TBC1 domain family member 30 (TBC1D30) in Homo sapiens [Q9Y2I9]

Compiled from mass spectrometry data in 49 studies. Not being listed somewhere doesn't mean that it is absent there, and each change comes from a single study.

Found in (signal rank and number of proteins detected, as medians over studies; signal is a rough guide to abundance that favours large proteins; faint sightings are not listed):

- blood plasma; rank 330 of 930 (3 studies, 270 to 560)
- substantia nigra; rank 870 of 5200 (1 study)
- LNCaP cells; rank 3400 of 7800 (2 studies, 2100 to 4700)
- SU.86.86 cells; rank 3600 of 7900 (1 study)
- exocrine pancreas; rank 3500 of 6700 (1 study)
- pancreas; rank 3200 of 5400 (2 studies, 2400 to 3900)
- MCF7 cells; rank 3600 of 6700 (12 studies, middle half 2800 to 4300)
- BT-20 cells; rank 4200 of 8100 (1 study)
- VCaP cells; rank 3700 of 6300 (2 studies, 3600 to 3900)
- pericytes (Homo sapiens with Human immunodeficiency virus 1 with Severe acute respiratory syndrome coronavirus 2); rank 3800 of 6500 (1 study)
- MCF7 and T47D cells; rank 4100 of 7400 (1 study)
- pericytes; rank 3900 of 6500 (1 study)
- prostate cancer organoids; rank 4100 of 7100 (1 study)
- pericytes (Homo sapiens with Severe acute respiratory syndrome coronavirus 2); rank 4000 of 6500 (1 study)
- HT-29 cells; rank 5000 of 9100 (3 studies, 4700 to 6500)
- T47D cells; rank 4600 of 6900 (1 study)
- HCT116 cells; rank 6000 of 11000 (1 study)
- Huh7 cells; rank 6800 of 11000 (1 study)
- 1321N1 cells; rank 6800 of 11000 (1 study)
- SNU-C5 cells (Homo sapiens with Escherichia coli); rank 6300 of 9100 (1 study)
- SK-MEL-28 cells; rank 7100 of 11000 (1 study)
- LS180 cells; rank 7200 of 11000 (1 study)
- MDA-MB-468 cells; rank 7400 of 11000 (1 study)
- HEK293 cells; rank 7500 of 11000 (1 study)

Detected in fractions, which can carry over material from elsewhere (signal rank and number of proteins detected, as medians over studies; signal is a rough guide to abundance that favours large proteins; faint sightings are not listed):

- blood plasma, depleted of abundant proteins; rank 450 of 1600 (1 study)

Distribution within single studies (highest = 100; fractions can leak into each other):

- SK-BR-3 cells 100, LCC2 cells 89, MCF7 cells 73, HCC70 cells 50, down to HCC1187 cells 28
- HCC1419 cells 100, T47D cells 64, MCF7 cells 55, BT-20 cells 26, down to SUM149PT cells 20
- MDA-MB-453 cells 100, SUM185PE cells 71, HCC2157 cells 42, MDA-MB-468 cells 40, down to BT-549 cells 28
- NALL-1 cells 100, SUP-B15 cells 83, SEM cells 59, LC4-1 cells 41, down to RPMI-8402 cells 9
- MCF7 cells 100, LPS141 cells 42, A431 cells 32

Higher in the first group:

- 10 nM R1881 vs ethanol vehicle [human LNCaP cells grown in charcoal-stripped serum medium]: 1.5x (n=3)
- long-term estrogen-deprived (LTED) vs parental, both serum-starved and unstimulated [human MCF7 breast cancer cells]: 1.6x (n=3)
- long-term estrogen-deprived (LTED) cells in their own estrogen-free medium vs parental cells in normal medium [human MCF7 breast cancer cells]: 1.5x (n=3)
- long-term estrogen deprivation vs parental regular medium [human MCF7 breast cancer cells]: 1.7x (n=3)
- temozolomide for 3 days vs untreated [human U251 glioblastoma cells under continuous temozolomide treatment]: 4.2x (n=5)
- temozolomide for 6 days vs untreated [human U251 glioblastoma cells under continuous temozolomide treatment]: 6.4x (n=5)
- temozolomide for 10 days vs untreated [human U251 glioblastoma cells under continuous temozolomide treatment]: 4.1x (n=5)

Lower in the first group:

- neoplastic parenchyma vs histologically healthy acinar parenchyma [microdissected parenchymal regions of pancreas from pancreatic ductal adenocarcinoma patients]: 4.3x (n=9)
- gefitinib-resistant HCC827/GR vs parental HCC827 [human HCC827 lung adenocarcinoma cells]: quantified only in HCC827 parental (n=3)
- CB039 (24 h) vs DMSO [human HCT-116 colon cancer cells]: 1.6x (n=4)
- CB093 (24 h) vs DMSO [human HCT-116 colon cancer cells]: 2.1x (n=4)
- RSL3 vs vehicle (DMSO) [human HT-1080 fibrosarcoma cells]: 1.4x (n=3)
- 1 mM FAC with copper vs untreated [human Huh7 hepatoma cells]: 1.8x (n=4)
- squamous cell carcinoma vs adenocarcinoma [early-stage non-small cell lung cancer tumours]: 1.7x (n=32)
- large cell neuroendocrine carcinoma vs adenocarcinoma [early-stage non-small cell lung cancer tumours]: 1.4x (n=10)
- E14 (1 µM, 18 h) vs DMSO [human MM.1S multiple myeloma cells]: 2.7x (n=4)

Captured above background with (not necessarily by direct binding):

- APEX2-ULK1 vs APEX2 alone, both with FIP200 siRNA [APEX2 proximity-labelling streptavidin pull-downs from human HEK293 Flp-In T-REx cells]: 2.3x (n=3)
- APEX2-ULK1 wild type vs APEX2 alone, both tethered to mitochondria [APEX2 proximity-labelling streptavidin pull-downs from human U2OS Flp-In T-REx cells expressing mitochondria-anchored FRB-FIS1]: quantified only in ULK1 wild-type (n=3)

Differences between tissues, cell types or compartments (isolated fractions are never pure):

- islets vs exocrine tissue, non-pregnant [Homo sapiens]: 2.6x lower (n=6)

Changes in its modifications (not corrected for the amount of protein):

- S114 phosphorylation (Q9Y2I9): MRTX1257 (24 h) vs DMSO [human NCI-H358 lung cancer cells]: 1.5x lower (n=4)
- S713 phosphorylation (Q9Y2I9): tamoxifen-resistant (TAMR) vs parental, both serum-starved and unstimulated [human MCF7 breast cancer cells]: 7.1x lower (n=3)
- S787 phosphorylation (Q9Y2I9): MRTX1257 (72 h) vs DMSO [human NCI-H358 lung cancer cells]: 1.5x higher (n=4)
- S800 phosphorylation (Q9Y2I9): vvDD-IL2 vaccinia virus infection vs mock [human PANC-1 pancreatic carcinoma cells]: 2.6x higher (n=4)